Bos taurus SH3BGR (SH3 domain binding glutamate rich protein)

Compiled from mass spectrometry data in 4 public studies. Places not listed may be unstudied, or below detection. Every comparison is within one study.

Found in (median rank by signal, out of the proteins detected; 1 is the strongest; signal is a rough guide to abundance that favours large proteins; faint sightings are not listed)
longissimus thoracis muscle: rank 250 of 600 (1 study)
skeletal muscle: rank 440 of 940 (1 study)
myoblasts: rank 1900 of 4800 (1 study)
granulosa cells: rank 2300 of 4100 (1 study)

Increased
primary bovine myoblast lines derived from skeletal muscle and expanded in culture; conventional differentiation medium vs undifferentiated myoblasts in myoblast medium: 2× (n=2)